Title: ROHU_015748 60S ribosomal protein L27 in Labeo rohita

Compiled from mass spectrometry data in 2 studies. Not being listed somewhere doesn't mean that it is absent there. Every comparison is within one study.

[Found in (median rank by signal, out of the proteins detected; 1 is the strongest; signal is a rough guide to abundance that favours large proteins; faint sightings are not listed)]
- kidney (Labeo rohita with Edwardsiella tarda)	#240 of 660 (1 study)
- intestine	#480 of 2000 (1 study)
- kidney	#340 of 820 (1 study)